Title: YRA1 – RNA annealing protein YRA1 in Saccharomyces cerevisiae

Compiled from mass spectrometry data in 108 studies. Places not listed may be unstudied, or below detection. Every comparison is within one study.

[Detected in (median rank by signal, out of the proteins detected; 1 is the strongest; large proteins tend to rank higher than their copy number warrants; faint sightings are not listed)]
cultured cells | no. 320 of 2800 (91 studies, middle half 250 to 440)
meiotic cells | no. 400 of 2600 (1 study)
colonies | no. 510 of 2500 (1 study)
yeast bread (Triticum aestivum with Saccharomyces cerevisiae) | no. 630 of 1400 (1 study)

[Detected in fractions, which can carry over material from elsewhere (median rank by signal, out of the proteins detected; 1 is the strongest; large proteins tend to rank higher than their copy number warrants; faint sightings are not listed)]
cultured cells, crude membranes | no. 100 of 3500 (1 study)
cultured cells, 78,000 g pellet | no. 190 of 2800 (1 study)
cultured cells, 1,000 g pellet | no. 290 of 3900 (1 study)
cultured cells, 24,000 g pellet | no. 280 of 3400 (1 study)
cultured cells, chromatin | no. 310 of 4300 (2 studies, 280 to 350)
cultured cells, insoluble fraction | no. 280 of 3000 (2 studies, 180 to 370)
cultured cells, monosome fraction F1 | no. 170 of 1000 (1 study)
cultured cells, size-exclusion fraction 5 (high molecular weight) | no. 140 of 610 (1 study)
cultured cells, size-exclusion fraction 6 (high molecular weight) | no. 140 of 580 (1 study)
cultured cells, polysome fraction F4 | no. 180 of 810 (1 study)
cultured cells, 6,000 g pellet | no. 390 of 4000 (1 study)
cultured cells, pellet fraction (high molecular weight complexes) | no. 180 of 830 (1 study)
cultured cells, 12,000 g pellet | no. 380 of 3600 (1 study)
cultured cells, 3,000 g pellet | no. 400 of 3900 (1 study)
cultured cells, polysome fraction F2 (disomes) | no. 210 of 920 (1 study)
cultured cells, polysome fraction F3 | no. 210 of 840 (1 study)
cultured cells, soluble fraction | no. 430 of 2700 (3 studies, 260 to 670)
cultured cells, cytosol | no. 450 of 2600 (1 study)
cultured cells, nucleus | no. 520 of 3400 (2 studies, 230 to 810)
cultured cells, mitochondria | no. 520 of 3000 (3 studies, 310 to 620)
cultured cells, ribosomes | no. 440 of 1900 (1 study)
cultured cells, carbonate-washed membranes | no. 670 of 2900 (1 study)
cultured cells, vacuolar membrane | no. 670 of 2600 (1 study)

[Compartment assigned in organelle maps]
nucleus | yeast cells

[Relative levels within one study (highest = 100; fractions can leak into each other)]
fractions of cultured cells: crude membranes 100, whole 58, carbonate-washed membranes 29, ER membranes, Rtn1 immunoisolation 18
fractions of cultured cells: 100 kDa filter retentate 100, 30 kDa filter retentate 65, 50 kDa filter retentate 47
fractions of cultured cells: 78,000 g pellet 100, 1,000 g pellet 75, 3,000 g pellet 57, 24,000 g pellet 52, down to cytosol 30

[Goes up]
tryptophan-lacking vs tryptophan-containing medium, both in hydroxyurea — ymr1∆ inp53∆ mutant Saccharomyces cerevisiae cells — 1.6x (n=3)

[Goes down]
42 °C for 60 min vs 25 °C, Hsf1-depleted Msn2/4-deleted cells — Saccharomyces cerevisiae cells — 2x (n=3)
Hsf1 depletion with Msn2/Msn4 deletion vs wild type, at 37 °C for 60 min — Saccharomyces cerevisiae cells — 1.6x (n=3)
desiccated and rehydrated soluble fraction vs total lysate — clarified lysate of Saccharomyces cerevisiae BY4742 cells from log-phase culture — 1.7x (n=3)

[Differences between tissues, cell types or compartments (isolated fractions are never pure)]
pellet vs supernatant fraction, unstressed — high-speed sedimentation fractions of cross-linked lysate of Saccharomyces cerevisiae cells expressing Myc-tagged Tpk3 — 2.7x higher (n=3)
Elo3-isolated ER membranes vs whole cell lysate — Saccharomyces cerevisiae cells expressing Elo3 bait grown in SCD complete medium — 4.5x lower (n=3)
Rtn1-isolated ER membranes vs whole cell lysate — Saccharomyces cerevisiae cells expressing Rtn1 bait grown in SCD complete medium — 4.4x lower (n=3)

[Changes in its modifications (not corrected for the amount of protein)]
S15 phosphorylation (Q12159): nitrogen starvation vs exponential growth, wild type — Saccharomyces cerevisiae wild-type cells grown in synthetic dextrose complete medium — 1.6x lower (n=6)
S8 phosphorylation (Q12159): rapamycin for 1 h vs untreated, in npr1 deletion cells — Saccharomyces cerevisiae cells grown in synthetic dextrose complete medium — 1.5x lower (n=3)
S8 phosphorylation (Q12159): nocodazole mitotic arrest (90 min) vs early S-phase (30 min) after release from G1 — W303 Saccharomyces cerevisiae cells synchronized in G1 with alpha factor and released — 10x higher (n=3)
S8 phosphorylation (Q12159): heat shock vs exponential growth, both untreated — Saccharomyces cerevisiae cells grown in SD medium — quantified only in heat shock untreated (n=3)
S8 phosphorylation (Q12159): nitrogen starvation vs exponential growth, wild type — Saccharomyces cerevisiae wild-type cells grown in synthetic dextrose complete medium — 1.9x lower (n=6)
T58 phosphorylation (Q12159): starvation vs exponential growth — Saccharomyces cerevisiae BY4741 cells — 1.6x higher (n=2)